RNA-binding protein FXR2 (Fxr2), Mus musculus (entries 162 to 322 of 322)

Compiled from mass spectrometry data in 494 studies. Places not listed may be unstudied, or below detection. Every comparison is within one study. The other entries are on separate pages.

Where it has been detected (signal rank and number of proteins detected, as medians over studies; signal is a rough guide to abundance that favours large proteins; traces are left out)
* soleus muscle: no. 2400 of 4900 (4 studies, 1400 to 3000)
* pancreas: no. 3000 of 7400 (2 studies, 2400 to 3500)
* cytotoxic T cells: no. 2800 of 6600 (5 studies, 2700 to 3200)
* bone marrow-derived dendritic cells: no. 1800 of 2600 (1 study)
* cerebral cortex: no. 2800 of 6500 (10 studies, middle half 1900 to 3300)
* pancreatic cancer organoids: no. 2500 of 5100 (1 study)
* bone marrow-derived macrophages: no. 2800 of 6300 (6 studies, 2100 to 3800)
* pericytes: no. 2500 of 5000 (1 study)
* bone marrow-derived dendritic cells (Mus musculus with Murine coronavirus): no. 1800 of 2600 (1 study)
* nucleus accumbens: no. 2600 of 5400 (1 study)
* brown adipose tissue: no. 2600 of 5300 (6 studies, 1400 to 3700)
* ileum: no. 2800 of 6100 (1 study)
* muscle: no. 2100 of 3500 (1 study)
* primary neurons: no. 3400 of 9200 (1 study)
* nucleus pulposus: no. 2300 of 4300 (1 study)
* granulosa cells: no. 2000 of 3200 (1 study)
* subcutaneous white adipose tissue: no. 2800 of 6100 (3 studies, 2100 to 4500)
* kidney tubules: no. 2800 of 6100 (2 studies, 2100 to 3500)
* spinal cord stem cell cultures: no. 2600 of 4900 (1 study)
* circle of Willis: no. 2300 of 4000 (1 study)
* hepatocytes: no. 3100 of 7100 (2 studies, 2800 to 3300)
* colon epithelial cells: no. 3100 of 6800 (3 studies, 2300 to 4100)
* bone marrow: no. 3300 of 7600 (2 studies, 3000 to 3500)
* AML cells: no. 2800 of 5600 (1 study)
* kidney: no. 3100 of 6700 (11 studies, middle half 2200 to 3400)
* Hoxb8-derived macrophages: no. 2700 of 5100 (2 studies, 2600 to 2800)
* Y1 cells: no. 2200 of 3400 (1 study)
* liver: no. 3000 of 6100 (36 studies, middle half 2500 to 3500)
* blood basophils: no. 2300 of 3700 (1 study)
* hippocampal neurons: no. 3300 of 7300 (2 studies, 2900 to 3700)
* hypothalamus: no. 3000 of 6300 (5 studies, 2700 to 4100)
* cortico-hippocampal neurons: no. 2400 of 4000 (1 study)
* GT1-7 cells: no. 2400 of 3700 (1 study)
* CD4+ T cells: no. 3300 of 7100 (5 studies, 3100 to 3500)
* back skin: no. 2400 of 3600 (1 study)
* mini-oocytes: no. 3100 of 6000 (1 study)
* cultured microglia: no. 3400 of 7000 (1 study)
* cardiomyocytes: no. 3100 of 5800 (2 studies, 2400 to 3700)
* bone marrow neutrophils: no. 2500 of 3700 (2 studies, 2200 to 2800)
* B cells: no. 3300 of 6800 (2 studies, 2800 to 3800)
* activated splenocytes: no. 2900 of 5000 (1 study)
* prefrontal cortex: no. 3200 of 6200 (3 studies, 2400 to 3800)
* astrocytes: no. 3400 of 6800 (2 studies, 2800 to 4000)
* Paneth cells (Mus musculus with Salmonella enterica): no. 2800 of 4600 (1 study)
* bone marrow inflammatory monocytes: no. 3400 of 6700 (1 study)
* activated B cells: no. 3700 of 7800 (2 studies, 3100 to 4400)
* cortical cultures (Mus musculus with Human alphaherpesvirus 1): no. 2700 of 4100 (1 study)
* stomach: no. 3700 of 7700 (3 studies, 2300 to 3800)
* microglia: no. 3400 of 6100 (8 studies, middle half 2800 to 3600)
* Paneth cells: no. 2900 of 4600 (1 study)
* paw skin: no. 3700 of 6900 (2 studies, 3300 to 4000)
* bone marrow monocytes: no. 2900 of 4200 (1 study)
* brain endothelial cells: no. 3600 of 6400 (2 studies, 3000 to 4200)
* preCFU-E bone marrow progenitors: no. 3100 of 4400 (1 study)
* Hoxb8 progenitor cells: no. 3200 of 4800 (1 study)
* intestinal organoids: no. 3200 of 4600 (1 study)
* gonadal white adipocytes: no. 4200 of 7600 (1 study)
* peritoneal exudate cells: no. 3300 of 4700 (1 study)
* adipose tissue: no. 3900 of 6500 (1 study)
* intestinal epithelial cells: no. 4200 of 7300 (1 study)
* spinal cord macrophages: no. 4700 of 8400 (1 study)
* splenic red pulp macrophages: no. 4200 of 6400 (1 study)
* peritoneal macrophages: no. 4400 of 6800 (1 study)
* blood myeloid cells: no. 4200 of 6000 (1 study)
* intestine: no. 4800 of 7600 (3 studies, 2600 to 5300)

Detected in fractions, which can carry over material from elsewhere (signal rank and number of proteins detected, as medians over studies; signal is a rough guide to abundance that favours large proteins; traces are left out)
* leptotene/zygotene spermatocytes, chromatin: no. 280 of 1700 (1 study)
* brain, pericentric heterochromatin: no. 460 of 2800 (1 study)
* neocortex, polysomes: no. 380 of 2000 (1 study)
* iKras PDAC cells, RNA-bound proteins (OOPS interface): no. 460 of 2200 (1 study)
* stem cells, chromatin: no. 670 of 4600 (1 study)
* pachytene/diplotene/diakinesis spermatocytes, chromatin: no. 450 of 2000 (1 study)
* frontal cortex, synaptosomes: no. 560 of 3000 (1 study)
* C2C12 cells, nucleus: no. 810 of 5800 (1 study)
* embryonic stem cells, mitotic chromosomes: no. 620 of 3100 (1 study)
* embryonic stem cells, nucleus: no. 1000 of 5400 (2 studies, 900 to 1200)
* pluripotent stem cells, chromatin: no. 1100 of 5600 (1 study)
* retina, membranes: no. 950 of 4200 (1 study)
* embryonic stem cells, cytosol: no. 890 of 3300 (1 study)
* GT1-7 cells, mitochondria: no. 940 of 3400 (1 study)
* embryonic fibroblasts, membranes: no. 1100 of 3700 (1 study)
* heart left ventricle, soluble fraction: no. 1500 of 5500 (1 study)
* cerebral cortex, cytosol: no. 1900 of 8200 (1 study)
* striatum, synaptosomes: no. 1900 of 7800 (1 study)
* C2C12 cells, cytoplasm: no. 1900 of 6900 (1 study)
* hippocampus, cytosol: no. 2200 of 7800 (1 study)
* cerebral cortex, synaptoneurosomes: no. 2400 of 8600 (1 study)
* bone marrow, cytoplasm: no. 2300 of 8000 (1 study)

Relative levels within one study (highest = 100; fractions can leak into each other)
* MII oocytes 100, late 1-cell embryo 89, late 2-cell embryo 53, 4-cell embryo 41, down to morula 28
* skeletal muscle 100, heart 49, brain 33, stomach 29, down to bone marrow 20
* dorsal spinal cord 100, dorsal root ganglion 48, sciatic nerve 11, paw skin 9
* fractions of neural stem cells: cytosol 100, whole 60, nucleus 40

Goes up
* primary B cells from mouse lymph nodes, activated in culture | LPS + IL-4 stimulation vs naive | 2.4-fold (n=3)
* primary B cells from mouse lymph nodes | activated vs naive | 2.5-fold (n=3)
* CD19+ B cells sorted from lymph nodes of adult C57BL/6 mice | LPS and IL-4 (24 h) vs naive | 2-fold (n=3)
* splenic CD23+ B cells from mice, purified and stimulated in vitro | TLR9 ligand added vs none, in wild-type B cells stimulated with anti-IgM and anti-CD40 | 1.5-fold (n=4)
* splenic CD23+ B cells from mice, purified and stimulated in vitro | TLR9 ligand added vs none, in Rock1 knockout B cells stimulated with anti-IgM and anti-CD40 | 1.5-fold (n=4)
* B cells purified from lymph nodes of adult C57BL/6 mice | anti-CD40 + IL-4 (40 h) vs naive | 1.9-fold (n=3)
* B cells purified from lymph nodes of adult C57BL/6 mice | anti-IgM (40 h) vs naive | 2.4-fold (n=3)
* B cells purified from lymph nodes of adult C57BL/6 mice | anti-IgM + anti-CD40 (40 h) vs naive | 2.7-fold (n=3)
* B cells purified from lymph nodes of adult C57BL/6 mice | anti-IgM + anti-CD40 + IL-4 (40 h) vs naive | 2.6-fold (n=3)
* B cells purified from lymph nodes of adult C57BL/6 mice | anti-IgM + IL-4 (40 h) vs naive | 2.1-fold (n=3)
* primary CD4+ T cells from mice transduced with an empty vector | CD3/CD28 activation for 24 h vs non-stimulated, empty vector | 1.7-fold (n=4)
* primary CD4+ T cells from mice transduced with an empty vector | CD3/CD28 activation for 48 h vs non-stimulated, empty vector | 2.2-fold (n=4)
* CD8+ T cells from wild-type mice | CD3/CD28 stimulation for 48 h vs not stimulated, Foxk1 knockout | 2.2-fold (n=4)
* mouse E14Tg2a embryonic stem cells | serum/LIF steady state vs 2iL ground state | 1.7-fold (n=3)
* immortalized mouse macrophages with CRISPR MARCKS knockout | LPS (6 h) vs untreated, in MARCKS knockout cells | 2.6-fold (n=3)
* immortalized mouse macrophages with CRISPR MARCKS knockout | LPS (24 h) vs untreated, in MARCKS knockout cells | 4-fold (n=3)
* whole lenses of postnatal day 30 C57BL/6J mice vs whole lenses of postnatal day 1 C57BL/6J mice | postnatal day 30 vs postnatal day 1, wild type | 1.5-fold (n=3)
* mouse macrophages in culture | Neisseria OMVs (50 µg/mL, 24 h) vs PBS | 1.6-fold (n=3)
* mouse NIH-3T3 fibroblasts | valinomycin vs vehicle | quantified only in Valinomycin (n=3)
* oocytes isolated from mouse ovaries | postnatal day 15 vs day 10 | 3.6-fold (n=6)
* oocytes isolated from mouse ovaries | postnatal day 21 vs day 15 | 1.6-fold (n=6)
* primary myoblasts isolated from mouse gastrocnemius muscle and expanded in culture | ERK inhibitor (24 h) vs DMSO | 1.6-fold (n=3)
* sorted blood reticulocytes of mice | Ube2h conditional knockout vs wild type | 1.6-fold (n=3)
* sorted blood reticulocytes of mice | Ypel5 conditional knockout vs wild type | 1.4-fold (n=3)
* sorted blood reticulocytes of mice | Ube2h conditional knockout (Vav1-Cre) vs wild type | 2-fold (n=3)
* sorted blood reticulocytes of mice | Maea conditional knockout (Vav1-Cre) vs wild type | 2.5-fold (n=2)
* sorted male germ cells from mouse testis | zygotene vs leptotene spermatocytes | 1.5-fold (n=3)

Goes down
* mouse Ba/F3 cells expressing FLT3-ITD with the insertion in the juxtamembrane domain | quizartinib (24 h) vs untreated | 1.5-fold (n=4)
* blastocysts from C57BL/6J female x PWK/PhJ male mice, cultured in vitro from 8-cell embryos vs full-grown oocytes of C57BL/6J female mice | blastocyst vs full-grown oocyte | 2.4-fold (n=2)
* CD8 T cells sorted from lymph nodes of P14 TCR-transgenic mice after in vitro peptide stimulation | PD184352 (2 uM) vs no inhibitor, both GP33-stimulated for 24 h | 1.6-fold (n=3)
* EpCAM+ colonic epithelial cells sorted from distal colon of C57BL/6 mice | C. rodentium-attached vs non-attached cells, CRM12 infection at 6 dpi | 1.3-fold (n=3)
* mouse embryonic fibroblasts and early iPSC colonies during reprogramming with Yamanaka factors | day 3 vs day 0 of reprogramming, wild-type | 1.7-fold (n=3)
* mouse embryonic fibroblasts and early iPSC colonies during reprogramming with Yamanaka factors | day 3 vs day 0 of reprogramming, CYLD-deficient | 1.7-fold (n=3)
* mouse E14Tg2a embryonic stem cells | CHIR99021 only (PD0325901 withdrawn) for 1 day vs 2iL | 2-fold (n=3)
* mouse embryonic stem cell-derived gastruloids | 96 h vs 0 h | 1.6-fold (n=3)
* mouse embryonic stem cell-derived gastruloids | 120 h vs 0 h | 1.6-fold (n=3)
* mini-gut organoids grown from mouse Lgr5+ intestinal stem cells in Matrigel | differentiated enterocyte-like state (Wnt inhibition with IWP-2) vs crypt-like state (Wnt stimulation with CHIR99021) | 1.7-fold (n=3)
* mini-gut organoids grown in Matrigel from mouse Lgr5+ intestinal stem cells | differentiated (Wnt inhibition, IWP-2) vs crypt-like (Wnt stimulation, CHIR99021) | 1.8-fold (n=3)
* mouse oocytes and preimplantation embryos | late 2-cell embryo vs late 1-cell embryo | 1.7-fold (n=3)
* oocyte-like cells (mini-oocytes) induced in culture from mouse embryonic stem cells vs fully grown oocytes collected from ovaries of mice | 4F mini-oocytes (day 21) vs in vivo fully grown oocytes | 4.7-fold (n=3)
* oocyte-like cells (mini-oocytes) induced in culture from mouse embryonic stem cells vs fully grown oocytes collected from ovaries of mice | 8F mini-oocytes (day 21) vs in vivo fully grown oocytes | 6.4-fold (n=3)

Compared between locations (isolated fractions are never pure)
* Mus musculus | GFP-positive interneurons vs GFP-negative cells, both sham | 1.7-fold lower (n=6)
* Mus musculus | dorsal spinal cord vs dorsal root ganglia | 2.1-fold higher (n=6)
* Mus musculus | kidney vs brain | 1.7-fold lower (n=2)
* Mus musculus | liver vs brain | 1.4-fold lower (n=2)
* Mus musculus nuclear extract | lung vs liver, ZT10 | 2-fold higher (n=3)
* mouse neural stem cells | nucleus vs cytosol | 2.2-fold lower (n=4)
* Mus musculus T-cell blasts | TIS vs parental cell lysate | 4.7-fold higher (n=3)
* Mus musculus T-cell blasts | TIS vs parental cell lysate | 5-fold higher (n=3)
* Mus musculus T-cell blasts | exosomes vs parental cell lysate | 5.3-fold higher (n=3)
* Mus musculus | thymus vs spleen | 3.8-fold higher (n=3)

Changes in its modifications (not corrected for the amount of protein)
* S406 phosphorylation (Q9WVR4): hippocampus of adult male C57BL/6N mice | pilocarpine-induced status epilepticus vs mock treatment, both 24 h after, diazepam given to both | 1.5-fold higher (n=4)
* S416 phosphorylation (UID101586): mouse IB10 embryonic stem cells | 1 Gy X-rays vs unirradiated, 5 min after irradiation | 1.7-fold higher (n=6)
* S455 phosphorylation (Q9WVR4): mouse Ba/F3 pro-B cells expressing JAK2 | JAK2 V617F vs wild-type JAK2, both untreated | 2-fold higher (n=4)
* S455 phosphorylation (Q9WVR4): mouse Ba/F3 pro-B cells expressing JAK2 | EPO vs untreated, wild-type JAK2 | 1.7-fold higher (n=4)
* S455 phosphorylation (Q9WVR4): mouse NMuMG mammary epithelial cells stably expressing the indicated construct | Fgfr2 lacking exon 18 overexpression vs GFP | 1.9-fold higher (n=4)
* S477 phosphorylation (Q9WVR4): ULK1/ULK2 double knockout mouse embryonic fibroblasts | HBSS starvation (1 h) vs fed DMEM, in ULK1-re-expressing cells | 2.1-fold higher (n=5)
* S477 phosphorylation (Q9WVR4): quiescent primary lung fibroblasts from mice, grown to confluence in culture | 32 °C vs 37 °C, both in 350 mOsm/l medium | 1.7-fold lower (n=2)
* S534 phosphorylation (Q9WVR4): mouse Ba/F3 pro-B cells expressing JAK2 | JAK2 V617F vs wild-type JAK2, both untreated | 2-fold higher (n=4)
* S602 phosphorylation (Q9WVR4): mouse 3T3-L1 adipocytes differentiated in culture | dexamethasone vs untreated, both unstimulated | 1.6-fold lower (n=4)
* S602 phosphorylation (Q9WVR4): mouse Ba/F3 pro-B cells expressing JAK2 | EPO vs untreated, wild-type JAK2 | 1.6-fold lower (n=4)
* S602 phosphorylation (Q9WVR4): mouse Ba/F3 pro-B cells expressing JAK2 | ruxolitinib and EPO vs EPO alone, wild-type JAK2 | 1.5-fold higher (n=4)
* S604 phosphorylation (Q9WVR4): mouse 3T3-L1 adipocytes differentiated in culture | dexamethasone vs untreated, both unstimulated | 1.6-fold lower (n=4)
* S604 phosphorylation (Q9WVR4): mouse Ba/F3 pro-B cells expressing JAK2 | EPO vs untreated, wild-type JAK2 | 1.7-fold lower (n=4)
* S604 phosphorylation (Q9WVR4): mouse Ba/F3 pro-B cells expressing JAK2 | ruxolitinib and EPO vs EPO alone, wild-type JAK2 | 1.5-fold higher (n=4)
* T413 phosphorylation (Q9WVR4): mouse Ba/F3 pro-B cells expressing JAK2 | ruxolitinib and EPO vs EPO alone, wild-type JAK2 | 1.7-fold lower (n=4)
* T413 phosphorylation (Q9WVR4): mouse Ba/F3 pro-B cells expressing JAK2 V617F | Ybx1 shRNA knockdown vs non-targeting shRNA | 2.2-fold lower (n=4)
* T413 phosphorylation (UID134524): mouse IB10 embryonic stem cells | 1 Gy X-rays vs unirradiated, 5 min after irradiation | 1.8-fold higher (n=6)
* T413 phosphorylation (Q9WVR4): mouse NMuMG mammary epithelial cells stably expressing the indicated construct | Fgfr2 lacking exon 18 overexpression vs GFP | 1.6-fold higher (n=4)
* T525 phosphorylation (Q9WVR4): ULK1/ULK2 double knockout mouse embryonic fibroblasts | HBSS starvation (1 h) vs fed DMEM, in ULK1-re-expressing cells | 4.1-fold lower (n=5)